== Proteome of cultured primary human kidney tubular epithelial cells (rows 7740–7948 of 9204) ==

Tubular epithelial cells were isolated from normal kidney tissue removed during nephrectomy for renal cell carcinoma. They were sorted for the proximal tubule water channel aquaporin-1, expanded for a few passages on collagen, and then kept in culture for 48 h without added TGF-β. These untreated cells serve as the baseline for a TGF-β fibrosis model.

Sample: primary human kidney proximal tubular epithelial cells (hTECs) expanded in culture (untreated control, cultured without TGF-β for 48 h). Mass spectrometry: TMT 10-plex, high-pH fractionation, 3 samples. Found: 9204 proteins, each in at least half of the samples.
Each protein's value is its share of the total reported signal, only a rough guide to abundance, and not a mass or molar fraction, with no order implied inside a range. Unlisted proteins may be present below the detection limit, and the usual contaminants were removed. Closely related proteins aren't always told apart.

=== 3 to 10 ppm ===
ATP-binding cassette sub-family C member 5 (ABCC5) [O15440]
Actin maturation protease (ACTMAP) [Q5BKX5]
Actin-related protein 3B (ACTR3B) [Q9P1U1]
Fructose-bisphosphate aldolase B (ALDOB) [A0A087WXX2]
UDP-N-acetylglucosamine transferase subunit ALG14 (ALG14) [Q96F25]
Angiopoietin-related protein 4 (ANGPTL4) [Q9BY76]
Ankyrin repeat domain-containing protein 40 (ANKRD40) [Q6AI12]
Armadillo repeat-containing protein 5 (ARMC5) [J3KQ26]
Aspartate beta-hydroxylase domain-containing protein 2 (ASPHD2) [Q6ICH7]
Asteroid homolog 1 (Drosophila), isoform CRA_c (ASTE1) [D6RG30]
Cyclic AMP-dependent transcription factor ATF-6 beta (ATF6B) [Q99941]
UDP-GalNAc:beta-1,3-N-acetylgalactosaminyltransferase 1 (B3GALNT1) [O75752]
B9 domain-containing protein 1 (B9D1) [Q9UPM9]
Bromo adjacent homology domain-containing 1 protein (BAHD1) [Q8TBE0]
B-cell lymphoma 3 protein (BCL3) [P20749]
Bcl-2-related ovarian killer protein (BOK) [Q9UMX3]
UPF0688 protein C1orf174 (C1orf174) [Q8IYL3]
Lysosomal protein NCU-G1 (C1orf85) [A0A087WV34]
CDK5 and ABL1 enzyme substrate 1 (CABLES1) [Q8TDN4]
Caspase-2 (CASP2) [P42575]
Collagen and calcium-binding EGF domain-containing protein 1 (CCBE1) [Q6UXH8]
Coiled-coil domain-containing protein 126 (CCDC126) [C9J0J0]
Coiled-coil domain-containing protein 175 (CCDC175) [P0C221]
Cyclin-I (CCNI) [Q14094]
Borealin (CDCA8) [Q53HL2]
Cadherin-1 (CDH1) [P12830]
Cadherin-13 (CDH13) [P55290]
Cyclin-dependent kinase-like 5 (CDKL5) [O76039]
CCAAT/enhancer-binding protein beta (CEBPB) [P17676]
Centromere protein F (CENPF) [P49454]
Chromodomain-helicase-DNA-binding protein 9 (CHD9) [Q3L8U1]
Carbohydrate sulfotransferase 12 (CHST12) [Q9NRB3]
Carbohydrate sulfotransferase 15 (CHST15) [Q7LFX5]
CBY1-interacting BAR domain-containing protein 1 (CIBAR1) [A1XBS5]
Cyclin-dependent kinase 2-interacting protein (CINP) [Q9BW66]
H(+)/Cl(-) exchange transporter 6 (CLCN6) [P51797]
UMP-CMP kinase 2, mitochondrial (CMPK2) [Q5EBM0]
Carboxypeptidase E (CPE) [P16870]
Cyclic AMP-responsive element-binding protein 3-like protein 2 (CREB3L2) [Q70SY1]
Cytochrome P450 3A5 (CYP3A5) [P20815]
Aspartate--tRNA ligase, cytoplasmic (DARS) [C9JLC1]
DDB1- and CUL4-associated factor 10 (DCAF10) [Q5QP82]
Diacylglycerol O-acyltransferase 1 (DGAT1) [O75907]
Dickkopf-related protein 1 (DKK1) [O94907]
DNA (cytosine-5)-methyltransferase 3B (DNMT3B) [Q9UBC3]
Diphthine methyltransferase (DPH7) [Q9BTV6]
DNA damage-regulated autophagy modulator protein 1 (DRAM1) [Q8N682]
DNA damage-regulated autophagy modulator protein 2 (DRAM2) [Q6UX65]
Dual specificity protein phosphatase 22 (DUSP22) [Q9NRW4]
E3 ubiquitin-protein ligase DZIP3 (DZIP3) [Q86Y13]
Transcription factor E2F3 (E2F3) [O00716]
EP300-interacting inhibitor of differentiation 2 (EID2) [Q8N6I1]
Eukaryotic translation initiation factor 4E-binding protein 2 (EIF4EBP2) [Q13542]
Zinc phosphodiesterase ELAC protein 1 (ELAC1) [Q9H777]
Ephrin type-A receptor 5 (EPHA5) [F8W9W0]
ERBB receptor feedback inhibitor 1 (ERRFI1) [Q9UJM3]
Protein FAM117A (FAM117A) [Q9C073]
Protein FAM135A (FAM135A) [Q9P2D6]
Protein FAM193B (FAM193B) [Q96PV7]
Protein FAM219A (FAM219A) [Q5T593]
Protein FAM234B (FAM234B) [A2RU67]
Fanconi anemia group I protein (FANCI) [Q9NVI1]
RNA 2'-O-methyltransferase FBLL1 (FBLL1) [A6NHQ2]
F-box/SPRY domain-containing protein 1 (FBXO45) [P0C2W1]
Forkhead box protein O1 (FOXO1) [Q12778]
Ferric-chelate reductase 1 (FRRS1) [Q6ZNA5]
GC-rich promoter binding protein 1, isoform CRA_c (GPBP1) [D4PHA4]
Integral membrane protein GPR137B (GPR137B) [H0Y509]
G-protein coupled receptor 39 (GPR39) [O43194]
GRAM domain-containing protein 3 (GRAMD3) [D6REP5]
Gremlin-1 (GREM1) [O60565]
Glutathione S-transferase Mu 5 (GSTM5) [P46439]
GTP-binding protein 8 (GTPBP8) [Q8N3Z3]
Histone H3.2 (H3C15) [Q71DI3]
Hyaluronan synthase 2 (HAS2) [Q92819]
Protein HID1 (HID1) [Q8IV36]
HIRA-interacting protein 3 (HIRIP3) [Q9BW71]
HMG domain-containing protein 4 (HMGXB4) [Q9UGU5]
3 beta-hydroxysteroid dehydrogenase type 7 (HSD3B7) [Q9H2F3]
Protein ILRUN (ILRUN) [Q9H6K1]
IQ domain-containing protein E (IQCE) [Q6IPM2]
Transcription factor Jun (JUN) [P05412]
Transcription factor JunD (JUND) [P17535]
Ketohexokinase (KHK) [P50053]
Lebercilin (LCA5) [S4R3K6]
tRNA wybutosine-synthesizing protein 4 (LCMT2) [O60294]
LIM domain-binding protein 1 (LDB1) [Q86U70]
Lipase maturation factor 1 (LMF1) [Q96S06]
Ligand of Numb protein X 2 (LNX2) [Q8N448]
Leucine zipper putative tumor suppressor 1 (LZTS1) [Q9Y250]
Transcription factor MafG (MAFG) [O15525]
Membrane-associated guanylate kinase, WW and PDZ domain-containing protein 3 (MAGI3) [Q5TCQ9]
Serine/threonine-protein kinase MARK1 (MARK1) [Q9P0L2]
Matrilin-3 (MATN3) [O15232]
Membrane-bound glycerophospholipid O-acyltransferase 1 (MBOAT1) [Q6ZNC8]
Myelin basic protein (MBP) [J3KS94]
Protein MCM10 homolog (MCM10) [Q7L590]
Mediator of RNA polymerase II transcription subunit 19 (MED19) [A0JLT2]
Mediator of RNA polymerase II transcription subunit 28 (MED28) [H0YAA8]
Mediator of RNA polymerase II transcription subunit 30 (MED30) [Q96HR3]
Ribosome assembly protein METTL17, mitochondrial (METTL17) [Q9H7H0]
Major facilitator superfamily domain-containing protein 12 (MFSD12) [Q6NUT3]
E3 ubiquitin-protein ligase makorin-1 (MKRN1) [Q9UHC7]
Cobalamin trafficking protein CblD (MMADHC) [Q9H3L0]
Motile sperm domain-containing protein 1 (MOSPD1) [Q9UJG1]
Mitochondrial pyruvate carrier 2 (MPC2) [Q5R3B4]
MPN domain-containing protein (MPND) [M0R0F2]
NADH-ubiquinone oxidoreductase chain 4 (MT-ND4) [P03905]
Max-interacting protein 1 (MXI1) [B1ANN8]
Deubiquitinase MYSM1 (MYSM1) [Q5VVJ2]
Mitotic-spindle organizing protein 2A (MZT2A) [Q6P582]
Endonuclease 8-like 2 (NEIL2) [Q969S2]
Neurofascin (NFASC) [O94856]
Nuclear transcription factor Y subunit beta (NFYB) [F8VSL3]
Ninein (NIN) [Q8N4C6]
Magnesium transporter NIPA4 (NIPAL4) [Q0D2K0]
BOS complex subunit NOMO2 (NOMO2) [Q5JPE7]
Pantothenate kinase 3 (PANK3) [Q9H999]
Protocadherin-1 (PCDH1) [Q08174]
Polycomb group RING finger protein 6 (PCGF6) [Q9BYE7]
Pecanex-like protein 1 (PCNX1) [Q96RV3]
Proprotein convertase subtilisin/kexin type 7 (PCSK7) [Q16549]
Dual 3',5'-cyclic-AMP and -GMP phosphodiesterase 11A (PDE11A) [Q9HCR9]
Platelet-derived growth factor C (PDGFC) [Q9NRA1]
Peroxisomal membrane protein 11C (PEX11G) [Q96HA9]
POC1 centriolar protein homolog B (POC1B) [Q8TC44]
DNA-directed RNA polymerases I, II, and III subunit RPABC4 (POLR2K) [P53803]
Inositol hexakisphosphate and diphosphoinositol-pentakisphosphate kinase 1 (PPIP5K1) [B7WPL9]
PRP40 pre-mRNA processing factor 40 homolog B (Yeast), isoform CRA_a (PRPF40B) [F8VU11]
Ras-related protein Rab-38 (RAB38) [P57729]
Ras-related protein Rab-40C (RAB40C) [Q96S21]
Cell cycle checkpoint protein RAD1 (RAD1) [O60671]
Roquin-2 (RC3H2) [Q9HBD1]
Calcipressin-1 (RCAN1) [P53805]
Regulatory factor X-associated protein (RFXAP) [O00287]
Regulator of G-protein signaling 12 (RGS12) [O14924]
E3 ubiquitin-protein ligase RNF34 (RNF34) [Q969K3]
Mitochondrial mRNA pseudouridine synthase RPUSD3 (RPUSD3) [Q6P087]
Sentrin-specific protease 5 (SENP5) [Q96HI0]
Plasminogen activator inhibitor 2 (SERPINB2) [P05120]
Seizure 6-like protein 2 (SEZ6L2) [A0A087WYL5]
Serine/threonine-protein kinase Sgk3 (SGK3) [Q96BR1]
E3 ubiquitin-protein ligase SIAH2 (SIAH2) [O43255]
Serine/threonine-protein kinase SIK1 (SIK1) [P57059]
Natural resistance-associated macrophage protein 2 (SLC11A2) [P49281]
Urea transporter 1 (SLC14A1) [Q13336]
Monocarboxylate transporter 8 (SLC16A2) [P36021]
Long-chain fatty acid transport protein 3 (SLC27A3) [Q5K4L6]
Equilibrative nucleoside transporter 3 (SLC29A3) [Q9BZD2]
UDP-sugar transporter protein SLC35A5 (SLC35A5) [Q9BS91]
Solute carrier family 41 member 1 (SLC41A1) [Q8IVJ1]
Solute carrier organic anion transporter family member 4C1 (SLCO4C1) [Q6ZQN7]
Slit homolog 3 protein (SLIT3) [O75094]
Essential MCU regulator, mitochondrial (SMDT1) [Q9H4I9]
Small integral membrane protein 20 (SMIM20) [Q8N5G0]
Serum response factor (SRF) [P11831]
Protein SSXT (SS18) [J3QQW2]
Protein phosphatase Slingshot homolog 2 (SSH2) [Q76I76]
Signal transducer and activator of transcription 5B (STAT5B) [P51692]
Serine/threonine-protein kinase 16 (STK16) [O75716]
Serine/threonine-protein kinase 35 (STK35) [Q8TDR2]
Transport and Golgi organization protein 2 homolog (TANGO2) [Q6ICL3]
Tectonic-1 (TCTN1) [A0A087X1J4]
Poly(A) RNA polymerase GLD2 (TENT2) [Q6PIY7]
TM2 domain-containing protein 1 (TM2D1) [Q9BX74]
TM2 domain-containing protein 2 (TM2D2) [Q9BX73]
Transmembrane protein 101 (TMEM101) [Q96IK0]
Transmembrane protein 120A (TMEM120A) [Q9BXJ8]
Complex I assembly factor TMEM126B, mitochondrial (TMEM126B) [Q8IUX1]
Transmembrane protein 131-like (TMEM131L) [A2VDJ0]
Insulin-like growth factor-binding protein 3 receptor (TMEM219) [Q86XT9]
Transmembrane protein 234 (TMEM234) [Q8WY98]
Transmembrane protein 39A (TMEM39A) [Q9NV64]
Transmembrane protein 50A (TMEM50A) [O95807]
Meckelin (TMEM67) [Q5HYA8]
Tumor necrosis factor alpha-induced protein 8-like protein 3 (TNFAIP8L3) [Q5GJ75]
Tumor necrosis factor receptor superfamily member 10A (TNFRSF10A) [F8U8C0]
DNA topoisomerase 3-alpha (TOP3A) [Q13472]
Torsin-3A (TOR3A) [Q9H497]
Thiamin pyrophosphokinase 1 (TPK1) [F5GZG6]
E3 ubiquitin-protein ligase TRIM36 (TRIM36) [Q9NQ86]
E3 ubiquitin-protein ligase TRIM68 (TRIM68) [Q6AZZ1]
Probable tRNA (uracil-O(2)-)-methyltransferase (TRMT44) [Q8IYL2]
Thiosulfate sulfurtransferase/rhodanese-like domain-containing protein 2 (TSTD2) [Q5T7W7]
Titin (TTN) [Q8WZ42]
Tubulin alpha-3E chain (TUBA3E) [Q6PEY2]
Ubiquitin-conjugating enzyme E2 D1 (UBE2D1) [P51668]
Ubiquitin-conjugating enzyme E2 W (UBE2W) [Q96B02]
E3 ubiquitin-protein ligase E3D (UBE3D) [Q7Z6J8]
UbiA prenyltransferase domain-containing protein 1 (UBIAD1) [Q9Y5Z9]
Ubiquitin carboxyl-terminal hydrolase 53 (USP53) [Q70EK8]
UV-stimulated scaffold protein A (UVSSA) [Q2YD98]
Serine/threonine-protein kinase VRK3 (VRK3) [Q8IV63]
WD repeat domain-containing protein 83 (WDR83) [Q9BRX9]
YY1-associated factor 2 (YAF2) [Q8IY57]
Transcriptional regulator Kaiso (ZBTB33) [Q86T24]
Probable palmitoyltransferase ZDHHC24 (ZDHHC24) [Q6UX98]
Palmitoyltransferase ZDHHC8 (ZDHHC8) [Q9ULC8]
Zinc finger protein 260 (ZNF260) [Q3ZCT1]
Zinc finger protein 358 (ZNF358) [Q9NW07]
Zinc finger protein 554 (ZNF554) [Q86TJ5]
Zinc finger protein 567 (ZNF567) [Q8N184]
Zinc finger protein 568 (ZNF568) [Q3ZCX4]
Zinc finger protein 624 (ZNF624) [Q9P2J8]
Zinc finger protein 655 (ZNF655) [Q8N720]
Zinc finger protein 672 (ZNF672) [Q499Z4]
Zinc finger protein 765 (ZNF765) [Q7L2R6]
Zinc finger protein 93 (ZNF93) [P35789]
Zinc finger and SCAN domain-containing protein 26 (ZSCAN26) [A0A087X2F1]